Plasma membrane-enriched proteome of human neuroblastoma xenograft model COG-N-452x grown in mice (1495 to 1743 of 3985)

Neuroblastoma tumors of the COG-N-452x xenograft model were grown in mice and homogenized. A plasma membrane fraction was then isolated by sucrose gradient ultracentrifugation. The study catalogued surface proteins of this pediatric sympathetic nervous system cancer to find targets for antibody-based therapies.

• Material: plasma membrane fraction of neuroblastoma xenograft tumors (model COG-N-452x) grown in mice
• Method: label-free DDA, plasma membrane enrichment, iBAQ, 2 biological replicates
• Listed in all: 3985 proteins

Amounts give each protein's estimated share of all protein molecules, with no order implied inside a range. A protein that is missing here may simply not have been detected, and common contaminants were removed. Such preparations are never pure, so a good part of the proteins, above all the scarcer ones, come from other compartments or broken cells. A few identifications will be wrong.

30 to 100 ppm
{"gene": "ABHD17B", "protein": "Alpha/beta hydrolase domain-containing protein 17B", "known_location": "cell membrane and recycling endosome membrane"}
{"gene": "ACP1", "protein": "Low molecular weight phosphotyrosine protein phosphatase", "known_location": "cytoplasm"}
{"gene": "ACP2", "protein": "Lysosomal acid phosphatase", "known_location": "lysosome"}
{"gene": "ACTR1B", "protein": "Beta-centractin", "known_location": "cytoplasm and cytoskeleton"}
{"gene": "ADCYAP1R1", "protein": "Pituitary adenylate cyclase-activating polypeptide type I receptor", "known_location": "cell membrane"}
{"gene": "ADGRL2", "protein": "Adhesion G protein-coupled receptor L2", "known_location": "postsynaptic cell membrane"}
{"gene": "AGPS", "protein": "Alkyldihydroxyacetonephosphate synthase, peroxisomal", "known_location": "peroxisome"}
{"gene": "AK1", "protein": "Adenylate kinase isoenzyme 1", "known_location": "cytoplasm"}
{"gene": "ALB", "protein": "Albumin", "known_location": "secreted"}
{"gene": "ANXA7", "protein": "Annexin A7", "known_location": ""}
{"gene": "AP3M1", "protein": "AP-3 complex subunit mu-1", "known_location": "Golgi and cytoplasmic vesicle membrane"}
{"gene": "ARL3", "protein": "ADP-ribosylation factor-like protein 3", "known_location": "Golgi and cytoplasm"}
{"gene": "ARMC10", "protein": "Armadillo repeat-containing protein 10", "known_location": "endoplasmic reticulum and mitochondrion"}
{"gene": "ATAD3A", "protein": "ATPase family AAA domain-containing protein 3A", "known_location": "mitochondrion"}
{"gene": "ATG3", "protein": "Ubiquitin-like-conjugating enzyme ATG3", "known_location": "cytoplasm"}
{"gene": "ATL3", "protein": "Atlastin-3", "known_location": "endoplasmic reticulum"}
{"gene": "ATP11A", "protein": "Phospholipid-transporting ATPase IH", "known_location": "cell membrane and early endosome"}
{"gene": "ATXN7L3B", "protein": "Ataxin-7-like protein 3B", "known_location": "cytoplasm"}
{"gene": "BCCIP", "protein": "BRCA2 and CDKN1A-interacting protein", "known_location": "nucleus and cytoplasm"}
{"gene": "BCL2L13", "protein": "Bcl-2-like protein 13", "known_location": "mitochondrion and nucleus"}
{"gene": "BET1", "protein": "BET1 homolog", "known_location": "endoplasmic reticulum and Golgi"}
{"gene": "BLOC1S2", "protein": "Biogenesis of lysosome-related organelles complex 1 subunit 2", "known_location": "cytoplasm and cytoskeleton"}
{"gene": "BLVRB", "protein": "Flavin reductase (NADPH)", "known_location": "cytoplasm"}
{"gene": "BSCL2", "protein": "Seipin", "known_location": "endoplasmic reticulum and lipid droplet"}
{"gene": "BUB3", "protein": "Mitotic checkpoint protein BUB3", "known_location": "nucleus and chromosome"}
{"gene": "BZW1", "protein": "eIF5-mimic protein 2", "known_location": ""}
{"gene": "C12orf57", "protein": "Protein C10", "known_location": "cytoplasm"}
{"gene": "C18orf32", "protein": "UPF0729 protein C18orf32", "known_location": "endoplasmic reticulum and lipid droplet"}
{"gene": "CANT1", "protein": "Soluble calcium-activated nucleotidase 1", "known_location": "endoplasmic reticulum and Golgi"}
{"gene": "CAPN7", "protein": "Calpain-7", "known_location": "nucleus"}
{"gene": "CAPNS1", "protein": "Calpain small subunit 1", "known_location": "cytoplasm and cell membrane"}
{"gene": "CAPRIN1", "protein": "Caprin-1", "known_location": "cytoplasm and cytoplasmic ribonucleoprotein granule"}
{"gene": "CARM1", "protein": "Histone-arginine methyltransferase CARM1", "known_location": "nucleus and cytoplasm"}
{"gene": "CCT6B", "protein": "T-complex protein 1 subunit zeta-2", "known_location": "cytoplasm"}
{"gene": "CD320", "protein": "CD320 antigen", "known_location": "cell membrane"}
{"gene": "CDK1", "protein": "Cyclin-dependent kinase 1", "known_location": "nucleus and cytoplasm"}
{"gene": "CDK5", "protein": "Cyclin-dependent kinase 5", "known_location": "cytoplasm and nucleus"}
{"gene": "CEND1", "protein": "Cell cycle exit and neuronal differentiation protein 1", "known_location": "membrane"}
{"gene": "CHGB", "protein": "Secretogranin-1", "known_location": "secreted"}
{"gene": "CHMP2A", "protein": "Charged multivesicular body protein 2a", "known_location": "late endosome membrane and nucleus"}
{"gene": "CHMP3", "protein": "Charged multivesicular body protein 3", "known_location": "cytoplasm and cytosol"}
{"gene": "CHORDC1", "protein": "Cysteine and histidine-rich domain-containing protein 1", "known_location": ""}
{"gene": "CKAP5", "protein": "Cytoskeleton-associated protein 5", "known_location": "cytoplasm and cytoskeleton"}
{"gene": "CLCN3", "protein": "H(+)/Cl(-) exchange transporter 3", "known_location": "early endosome membrane and late endosome membrane"}
{"gene": "CLDND1", "protein": "Claudin domain-containing protein 1", "known_location": "cell junction and tight junction"}
{"gene": "CLINT1", "protein": "Clathrin interactor 1", "known_location": "cytoplasm and perinuclear region"}
{"gene": "CNNM4", "protein": "Metal transporter CNNM4", "known_location": "cell membrane"}
{"gene": "COPS2", "protein": "COP9 signalosome complex subunit 2", "known_location": "cytoplasm and nucleus"}
{"gene": "COPS4", "protein": "COP9 signalosome complex subunit 4", "known_location": "cytoplasm and nucleus"}
{"gene": "COPS5", "protein": "COP9 signalosome complex subunit 5", "known_location": "cytoplasm and cytosol"}
{"gene": "COPS7B", "protein": "COP9 signalosome complex subunit 7b", "known_location": "cytoplasm and nucleus"}
{"gene": "CPE", "protein": "Carboxypeptidase E", "known_location": "cytoplasmic vesicle and secretory vesicle"}
{"gene": "CPNE1", "protein": "Copine-1", "known_location": "nucleus and cytoplasm"}
{"gene": "CSNK1G2", "protein": "Casein kinase I isoform gamma-2", "known_location": "cytoplasm and cell cortex"}
{"gene": "CUX1", "protein": "Protein CASP", "known_location": "Golgi"}
{"gene": "DAAM1", "protein": "Disheveled-associated activator of morphogenesis 1", "known_location": "cytoplasm and cytoskeleton"}
{"gene": "DDC", "protein": "Aromatic-L-amino-acid decarboxylase", "known_location": ""}
{"gene": "DDX39A", "protein": "ATP-dependent RNA helicase DDX39A", "known_location": "nucleus and cytoplasm"}
{"gene": "DDX3X", "protein": "ATP-dependent RNA helicase DDX3X", "known_location": "cell membrane and nucleus"}
{"gene": "DEK", "protein": "Protein DEK", "known_location": "nucleus"}
{"gene": "DERL2", "protein": "Derlin-2", "known_location": "endoplasmic reticulum"}
{"gene": "DLL3", "protein": "Delta-like protein 3", "known_location": "membrane"}
{"gene": "DNAJC10", "protein": "DnaJ homolog subfamily C member 10", "known_location": "endoplasmic reticulum"}
{"gene": "DNAJC19", "protein": "Mitochondrial import inner membrane translocase subunit TIM14", "known_location": "mitochondrion"}
{"gene": "DNASE1L1", "protein": "Deoxyribonuclease-1-like 1", "known_location": "endoplasmic reticulum"}
{"gene": "DNM2", "protein": "Dynamin-2", "known_location": "cytoplasm and cytoskeleton"}
{"gene": "DNPH1", "protein": "5-hydroxymethyl-dUMP N-hydrolase", "known_location": "cytoplasm and nucleus"}
{"gene": "DPY30", "protein": "Protein dpy-30 homolog", "known_location": "nucleus and Golgi"}
{"gene": "DR1", "protein": "Protein Dr1", "known_location": "nucleus"}
{"gene": "ECE1", "protein": "Endothelin-converting enzyme 1", "known_location": "cell membrane"}
{"gene": "EIF1AY", "protein": "Eukaryotic translation initiation factor 1A, Y-chromosomal", "known_location": "cytoplasm"}
{"gene": "EIF3G", "protein": "Eukaryotic translation initiation factor 3 subunit G", "known_location": "cytoplasm and nucleus"}
{"gene": "EIF3J", "protein": "Eukaryotic translation initiation factor 3 subunit J", "known_location": "cytoplasm"}
{"gene": "EIF3K", "protein": "Eukaryotic translation initiation factor 3 subunit K", "known_location": "nucleus and cytoplasm"}
{"gene": "EMC4", "protein": "ER membrane protein complex subunit 4", "known_location": "endoplasmic reticulum"}
{"gene": "ESYT2", "protein": "Extended synaptotagmin-2", "known_location": "cell membrane and endoplasmic reticulum"}
{"gene": "FADS1", "protein": "Acyl-CoA (8-3)-desaturase", "known_location": "endoplasmic reticulum and mitochondrion"}
{"gene": "FAM174A", "protein": "Membrane protein FAM174A", "known_location": "membrane"}
{"gene": "FAM241B", "protein": "Protein FAM241B", "known_location": "membrane"}
{"gene": "FAM98B", "protein": "Protein FAM98B", "known_location": "nucleus and cytoplasm"}
{"gene": "FBL", "protein": "rRNA 2'-O-methyltransferase fibrillarin", "known_location": "nucleus and nucleolus"}
{"gene": "FTL", "protein": "Ferritin light chain", "known_location": "cytoplasmic vesicle and autophagosome"}
{"gene": "FYN", "protein": "Tyrosine-protein kinase Fyn", "known_location": "cytoplasm and nucleus"}
{"gene": "GAMT", "protein": "Guanidinoacetate N-methyltransferase", "known_location": ""}
{"gene": "GAR1", "protein": "H/ACA ribonucleoprotein complex subunit 1", "known_location": "nucleus and nucleolus"}
{"gene": "GATD3", "protein": "Glutamine amidotransferase-like class 1 domain-containing protein 3, mitochondrial", "known_location": "mitochondrion"}
{"gene": "GHDC", "protein": "GH3 domain-containing protein", "known_location": "endoplasmic reticulum and nucleus"}
{"gene": "GMPS", "protein": "GMP synthase [glutamine-hydrolyzing]", "known_location": "cytoplasm and cytosol"}
{"gene": "GOLPH3", "protein": "Golgi phosphoprotein 3", "known_location": "Golgi and mitochondrion"}
{"gene": "GSK3B", "protein": "Glycogen synthase kinase-3 beta", "known_location": "cytoplasm and nucleus"}
{"gene": "GSTO1", "protein": "Glutathione S-transferase omega-1", "known_location": "cytoplasm and cytosol"}
{"gene": "H1-4", "protein": "Histone H1.4", "known_location": "nucleus and chromosome"}
{"gene": "HAT1", "protein": "Histone acetyltransferase type B catalytic subunit", "known_location": "nucleus and mitochondrion"}
{"gene": "HEXIM1", "protein": "Protein HEXIM1", "known_location": "nucleus and cytoplasm"}
{"gene": "HMOX1", "protein": "Heme oxygenase 1", "known_location": "endoplasmic reticulum"}
{"gene": "HNRNPF", "protein": "Heterogeneous nuclear ribonucleoprotein F", "known_location": "nucleus and nucleoplasm"}
{"gene": "HNRNPL", "protein": "Heterogeneous nuclear ribonucleoprotein L", "known_location": "nucleus and nucleoplasm"}
{"gene": "HNRNPR", "protein": "Heterogeneous nuclear ribonucleoprotein R", "known_location": "nucleus and microsome"}
{"gene": "HS6ST2", "protein": "Heparan-sulfate 6-O-sulfotransferase 2", "known_location": "membrane"}
{"gene": "HSD17B4", "protein": "Peroxisomal multifunctional enzyme type 2", "known_location": "peroxisome"}
{"gene": "HSP90AB4P", "protein": "Putative heat shock protein HSP 90-beta 4", "known_location": "cytoplasm"}
{"gene": "HSPA13", "protein": "Heat shock 70 kDa protein 13", "known_location": "microsome and endoplasmic reticulum"}
{"gene": "HYPK", "protein": "Huntingtin-interacting protein K", "known_location": "nucleus and cytoplasm"}
{"gene": "IDH1", "protein": "Isocitrate dehydrogenase [NADP] cytoplasmic", "known_location": "cytoplasm and cytosol"}
{"gene": "IGFBP5", "protein": "Insulin-like growth factor-binding protein 5", "known_location": "secreted and cytoplasm"}
{"gene": "IGFBPL1", "protein": "Insulin-like growth factor-binding protein-like 1", "known_location": "secreted"}
{"gene": "IGSF8", "protein": "Immunoglobulin superfamily member 8", "known_location": "cell membrane"}
{"gene": "IMPA1", "protein": "Inositol monophosphatase 1", "known_location": "cytoplasm"}
{"gene": "ISOC1", "protein": "Isochorismatase domain-containing protein 1", "known_location": ""}
{"gene": "ISYNA1", "protein": "Inositol-3-phosphate synthase 1", "known_location": "cytoplasm"}
{"gene": "ITGB3", "protein": "Integrin beta-3", "known_location": "cell membrane and cell projection"}
{"gene": "JAGN1", "protein": "Protein jagunal homolog 1", "known_location": "endoplasmic reticulum"}
{"gene": "KDM1A", "protein": "Lysine-specific histone demethylase 1A", "known_location": "nucleus and chromosome"}
{"gene": "LAP3", "protein": "Cytosol aminopeptidase", "known_location": "cytoplasm"}
{"gene": "LEMD2", "protein": "LEM domain-containing protein 2", "known_location": "nucleus and cytoplasm"}
{"gene": "LHFPL4", "protein": "LHFPL tetraspan subfamily member 4 protein", "known_location": "cell projection and dendrite"}
{"gene": "LPGAT1", "protein": "Acyl-CoA:lysophosphatidylglycerol acyltransferase 1", "known_location": "endoplasmic reticulum"}
{"gene": "LRPAP1", "protein": "Alpha-2-macroglobulin receptor-associated protein", "known_location": "rough endoplasmic reticulum lumen and endoplasmic reticulum"}
{"gene": "LRPPRC", "protein": "Leucine-rich PPR motif-containing protein, mitochondrial", "known_location": "mitochondrion and nucleus"}
{"gene": "LUC7L3", "protein": "Luc7-like protein 3", "known_location": "nucleus"}
{"gene": "LYPLA2", "protein": "Acyl-protein thioesterase 2", "known_location": "cytoplasm"}
{"gene": "MAPK14", "protein": "Mitogen-activated protein kinase 14", "known_location": "cytoplasm and nucleus"}
{"gene": "MARS1", "protein": "Methionine--tRNA ligase, cytoplasmic", "known_location": "cytoplasm and cytosol"}
{"gene": "MATR3", "protein": "Matrin-3", "known_location": "nucleus"}
{"gene": "MCM5", "protein": "DNA replication licensing factor MCM5", "known_location": "nucleus and chromosome"}
{"gene": "MCOLN1", "protein": "Mucolipin-1", "known_location": "late endosome membrane and lysosome"}
{"gene": "MFAP4", "protein": "Microfibril-associated glycoprotein 4", "known_location": "secreted and extracellular space"}
{"gene": "MPZ", "protein": "Myelin protein P0", "known_location": "cell membrane and myelin membrane"}
{"gene": "MRC2", "protein": "C-type mannose receptor 2", "known_location": "membrane"}
{"gene": "MSMO1", "protein": "Methylsterol monooxygenase 1", "known_location": "endoplasmic reticulum"}
{"gene": "MT-CO3", "protein": "Cytochrome c oxidase subunit 3", "known_location": "mitochondrion"}
{"gene": "MTURN", "protein": "Maturin", "known_location": "cytoplasm"}
{"gene": "MYCBP", "protein": "c-Myc-binding protein", "known_location": "cytoplasm and nucleus"}
{"gene": "NACA", "protein": "Nascent polypeptide-associated complex subunit alpha, muscle-specific form", "known_location": "cytoplasm and nucleus"}
{"gene": "NAMPT", "protein": "Nicotinamide phosphoribosyltransferase", "known_location": "nucleus and cytoplasm"}
{"gene": "NDC1", "protein": "Nucleoporin NDC1", "known_location": "nucleus and nuclear pore complex"}
{"gene": "NDUFA4", "protein": "Cytochrome c oxidase subunit NDUFA4", "known_location": "mitochondrion"}
{"gene": "NDUFS6", "protein": "NADH dehydrogenase [ubiquinone] iron-sulfur protein 6, mitochondrial", "known_location": "mitochondrion"}
{"gene": "NDUFS7", "protein": "NADH dehydrogenase [ubiquinone] iron-sulfur protein 7, mitochondrial", "known_location": "mitochondrion"}
{"gene": "NGFR", "protein": "Tumor necrosis factor receptor superfamily member 16", "known_location": "cell membrane and cytoplasm"}
{"gene": "NRP1", "protein": "Neuropilin-1", "known_location": "secreted and mitochondrion"}
{"gene": "NRSN2", "protein": "Neurensin-2", "known_location": "membrane"}
{"gene": "NUDC", "protein": "Nuclear migration protein nudC", "known_location": "cytoplasm and cytoskeleton"}
{"gene": "NUDT21", "protein": "Cleavage and polyadenylation specificity factor subunit 5", "known_location": "nucleus and cytoplasm"}
{"gene": "NUP155", "protein": "Nuclear pore complex protein Nup155", "known_location": "nucleus and nuclear pore complex"}
{"gene": "NUP210", "protein": "Nuclear pore membrane glycoprotein 210", "known_location": "nucleus and nuclear pore complex"}
{"gene": "OCIAD2", "protein": "OCIA domain-containing protein 2", "known_location": "endosome and mitochondrion"}
{"gene": "ORMDL1", "protein": "ORM1-like protein 1", "known_location": "endoplasmic reticulum"}
{"gene": "PAFAH1B1", "protein": "Platelet-activating factor acetylhydrolase IB subunit beta", "known_location": "cytoplasm and cytoskeleton"}
{"gene": "PCBD1", "protein": "Pterin-4-alpha-carbinolamine dehydratase", "known_location": "cytoplasm and nucleus"}
{"gene": "PCDHB8", "protein": "Protocadherin beta-8", "known_location": "cell membrane"}
{"gene": "PCDHGC3", "protein": "Protocadherin gamma-C3", "known_location": "cell membrane"}
{"gene": "PDHB", "protein": "Pyruvate dehydrogenase E1 component subunit beta, mitochondrial", "known_location": "mitochondrion"}
{"gene": "PDIA5", "protein": "Protein disulfide-isomerase A5", "known_location": "endoplasmic reticulum"}
{"gene": "PFAS", "protein": "Phosphoribosylformylglycinamidine synthase", "known_location": "cytoplasm"}
{"gene": "PFKL", "protein": "ATP-dependent 6-phosphofructokinase, liver type", "known_location": "cytoplasm"}
{"gene": "PGM1", "protein": "Phosphoglucomutase-1", "known_location": "cytoplasm"}
{"gene": "PGP", "protein": "Glycerol-3-phosphate phosphatase", "known_location": ""}
{"gene": "PIGT", "protein": "GPI-anchor transamidase component PIGT", "known_location": "endoplasmic reticulum"}
{"gene": "PIK3IP1", "protein": "Phosphoinositide-3-kinase-interacting protein 1", "known_location": "cell membrane"}
{"gene": "PLXNA2", "protein": "Plexin-A2", "known_location": "cell membrane"}
{"gene": "POGLUT1", "protein": "Protein O-glucosyltransferase 1", "known_location": "endoplasmic reticulum"}
{"gene": "PPAT", "protein": "Amidophosphoribosyltransferase", "known_location": ""}
{"gene": "PPM1L", "protein": "Protein phosphatase 1L", "known_location": "membrane"}
{"gene": "PPP1CC", "protein": "Serine/threonine-protein phosphatase PP1-gamma catalytic subunit", "known_location": "cytoplasm and nucleus"}
{"gene": "PPP2R5D", "protein": "Serine/threonine-protein phosphatase 2A 56 kDa regulatory subunit delta isoform", "known_location": "cytoplasm and nucleus"}
{"gene": "PREP", "protein": "Prolyl endopeptidase", "known_location": "cytoplasm"}
{"gene": "PRKAR1A", "protein": "cAMP-dependent protein kinase type I-alpha regulatory subunit", "known_location": "cell membrane"}
{"gene": "PRPSAP2", "protein": "Phosphoribosyl pyrophosphate synthase-associated protein 2", "known_location": ""}
{"gene": "PTPA", "protein": "Serine/threonine-protein phosphatase 2A activator", "known_location": "cytoplasm and nucleus"}
{"gene": "PTPN11", "protein": "Tyrosine-protein phosphatase non-receptor type 11", "known_location": "cytoplasm and nucleus"}
{"gene": "PTPRC", "protein": "Receptor-type tyrosine-protein phosphatase C", "known_location": "cell membrane and membrane raft"}
{"gene": "PXYLP1", "protein": "2-phosphoxylose phosphatase 1", "known_location": "Golgi"}
{"gene": "RAB12", "protein": "Ras-related protein Rab-12", "known_location": "recycling endosome membrane and lysosome"}
{"gene": "RAB33A", "protein": "Ras-related protein Rab-33A", "known_location": "cell membrane"}
{"gene": "RAB33B", "protein": "Ras-related protein Rab-33B", "known_location": "Golgi and preautophagosomal structure membrane"}
{"gene": "RAP1GDS1", "protein": "Rap1 GTPase-GDP dissociation stimulator 1", "known_location": "cytoplasm and cytosol"}
{"gene": "REEP2", "protein": "Receptor expression-enhancing protein 2", "known_location": "membrane"}
{"gene": "RETREG3", "protein": "Reticulophagy regulator 3", "known_location": "endoplasmic reticulum"}
{"gene": "RGS19", "protein": "Regulator of G-protein signaling 19", "known_location": "membrane"}
{"gene": "RMDN3", "protein": "Regulator of microtubule dynamics protein 3", "known_location": "mitochondrion and cytoplasm"}
{"gene": "SCOC", "protein": "Short coiled-coil protein", "known_location": "Golgi and cytoplasm"}
{"gene": "SEZ6L", "protein": "Seizure 6-like protein", "known_location": "endoplasmic reticulum"}
{"gene": "SFPQ", "protein": "Splicing factor, proline- and glutamine-rich", "known_location": "nucleus and cytoplasm"}
{"gene": "SFXN3", "protein": "Sideroflexin-3", "known_location": "mitochondrion"}
{"gene": "SH3GL1", "protein": "Endophilin-A2", "known_location": "cytoplasm and early endosome membrane"}
{"gene": "SLC27A4", "protein": "Long-chain fatty acid transport protein 4", "known_location": "endoplasmic reticulum"}
{"gene": "SLC35A2", "protein": "UDP-galactose translocator", "known_location": "endoplasmic reticulum and Golgi"}
{"gene": "SLC35B1", "protein": "Solute carrier family 35 member B1", "known_location": "endoplasmic reticulum"}
{"gene": "SLC35F6", "protein": "Solute carrier family 35 member F6", "known_location": "mitochondrion and lysosome"}
{"gene": "SLC37A4", "protein": "Glucose-6-phosphate exchanger SLC37A4", "known_location": "endoplasmic reticulum"}
{"gene": "SLC5A3", "protein": "Sodium/myo-inositol cotransporter", "known_location": "apical cell membrane and basolateral cell membrane"}
{"gene": "SLC7A1", "protein": "High affinity cationic amino acid transporter 1", "known_location": "cell membrane"}
{"gene": "SNAPIN", "protein": "SNARE-associated protein Snapin", "known_location": "membrane and cytoplasm"}
{"gene": "SNRPD3", "protein": "Small nuclear ribonucleoprotein Sm D3", "known_location": "cytoplasm and cytosol"}
{"gene": "SORD", "protein": "Sorbitol dehydrogenase", "known_location": "mitochondrion and cell projection"}
{"gene": "SPARC", "protein": "SPARC", "known_location": "secreted and extracellular space"}
{"gene": "SRM", "protein": "Spermidine synthase", "known_location": ""}
{"gene": "SRP19", "protein": "Signal recognition particle 19 kDa protein", "known_location": "cytoplasm and nucleus"}
{"gene": "SRP54", "protein": "Signal recognition particle subunit SRP54", "known_location": "nucleus and cytoplasm"}
{"gene": "SRSF11", "protein": "Serine/arginine-rich splicing factor 11", "known_location": "nucleus"}
{"gene": "SRSF3", "protein": "Serine/arginine-rich splicing factor 3", "known_location": "nucleus and cytoplasm"}
{"gene": "SSBP1", "protein": "Single-stranded DNA-binding protein, mitochondrial", "known_location": "mitochondrion"}
{"gene": "STARD3", "protein": "StAR-related lipid transfer protein 3", "known_location": "late endosome membrane"}
{"gene": "STMN3", "protein": "Stathmin-3", "known_location": "Golgi and cell projection"}
{"gene": "SUMF2", "protein": "Inactive C-alpha-formylglycine-generating enzyme 2", "known_location": "endoplasmic reticulum"}
{"gene": "SURF1", "protein": "Surfeit locus protein 1", "known_location": "mitochondrion"}
{"gene": "SYNGR2", "protein": "Synaptogyrin-2", "known_location": "cytoplasmic vesicle membrane and cytoplasmic vesicle"}
{"gene": "SYNGR3", "protein": "Synaptogyrin-3", "known_location": "cytoplasmic vesicle and secretory vesicle"}
{"gene": "TARDBP", "protein": "TAR DNA-binding protein 43", "known_location": "nucleus and cytoplasm"}
{"gene": "TBCC", "protein": "Tubulin-specific chaperone C", "known_location": "cytoplasm"}
{"gene": "TBCD", "protein": "Tubulin-specific chaperone D", "known_location": "cell junction and tight junction"}
{"gene": "TBL1XR1", "protein": "F-box-like/WD repeat-containing protein TBL1XR1", "known_location": "nucleus"}
{"gene": "TBL2", "protein": "Transducin beta-like protein 2", "known_location": ""}
{"gene": "TDRKH", "protein": "Tudor and KH domain-containing protein", "known_location": "cytoplasm and mitochondrion"}
{"gene": "TGOLN2", "protein": "Trans-Golgi network integral membrane protein 2", "known_location": "cell membrane and Golgi"}
{"gene": "THSD7A", "protein": "Thrombospondin type-1 domain-containing protein 7A", "known_location": "cell membrane and cell projection"}
{"gene": "TIMM8A", "protein": "Mitochondrial import inner membrane translocase subunit Tim8 A", "known_location": "mitochondrion"}
{"gene": "TIMP2", "protein": "Metalloproteinase inhibitor 2", "known_location": "secreted"}
{"gene": "TMEM11", "protein": "Transmembrane protein 11, mitochondrial", "known_location": "mitochondrion"}
{"gene": "TMEM132A", "protein": "Transmembrane protein 132A", "known_location": "Golgi and endoplasmic reticulum"}
{"gene": "TMEM167A", "protein": "Protein kish-A", "known_location": "Golgi"}
{"gene": "TMEM68", "protein": "DGAT1/2-independent enzyme synthesizing storage lipids", "known_location": "endoplasmic reticulum"}
{"gene": "TMEM9", "protein": "Proton-transporting V-type ATPase complex assembly regulator TMEM9", "known_location": "lysosome and late endosome membrane"}
{"gene": "TMEM94", "protein": "Transmembrane protein 94", "known_location": "endoplasmic reticulum"}
{"gene": "TOR1A", "protein": "Torsin-1A", "known_location": "endoplasmic reticulum and nucleus"}
{"gene": "TOR1AIP2", "protein": "Torsin-1A-interacting protein 2", "known_location": "endoplasmic reticulum and nucleus"}
{"gene": "TPP2", "protein": "Tripeptidyl-peptidase 2", "known_location": "cytoplasm and nucleus"}
{"gene": "TRIM59", "protein": "Tripartite motif-containing protein 59", "known_location": "endoplasmic reticulum"}
{"gene": "TWF1", "protein": "Twinfilin-1", "known_location": "cytoplasm and cytoskeleton"}
{"gene": "TWF2", "protein": "Twinfilin-2", "known_location": "cytoplasm and cytoskeleton"}
{"gene": "TXNDC15", "protein": "Thioredoxin domain-containing protein 15", "known_location": "cell projection and cilium membrane"}
{"gene": "UBE2O", "protein": "(E3-independent) E2 ubiquitin-conjugating enzyme", "known_location": "cytoplasm and nucleus"}
{"gene": "UBL4A", "protein": "Ubiquitin-like protein 4A", "known_location": "cytoplasm and cytosol"}
{"gene": "UCHL5", "protein": "Ubiquitin carboxyl-terminal hydrolase isozyme L5", "known_location": "cytoplasm and nucleus"}
{"gene": "UGP2", "protein": "UTP--glucose-1-phosphate uridylyltransferase", "known_location": "cytoplasm"}
{"gene": "UMPS", "protein": "Uridine 5'-monophosphate synthase", "known_location": ""}
{"gene": "USE1", "protein": "Vesicle transport protein USE1", "known_location": "endoplasmic reticulum"}
{"gene": "USO1", "protein": "General vesicular transport factor p115", "known_location": "cytoplasm and cytosol"}
{"gene": "VASN", "protein": "Vasorin", "known_location": "membrane and secreted"}
{"gene": "VEZT", "protein": "Vezatin", "known_location": "cell membrane and cell projection"}
{"gene": "WARS1", "protein": "Tryptophan--tRNA ligase, cytoplasmic", "known_location": "cytoplasm"}
{"gene": "XIRP2", "protein": "Xin actin-binding repeat-containing protein 2", "known_location": "cell junction"}
{"gene": "ZNF185", "protein": "Zinc finger protein 185", "known_location": "cytoplasm and cytoskeleton"}
{"gene": "ZNF428", "protein": "Zinc finger protein 428", "known_location": ""}
{"gene": "ZW10", "protein": "Centromere/kinetochore protein zw10 homolog", "known_location": "cytoplasm and endoplasmic reticulum"}

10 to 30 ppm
{"gene": "CORO1C", "description": "Coronin-1C", "known_location": "cell membrane and cell projection"}
{"gene": "CST3", "description": "Cystatin-C", "known_location": "secreted"}
{"gene": "RAB9A", "description": "Ras-related protein Rab-9A", "known_location": "cell membrane and endoplasmic reticulum"}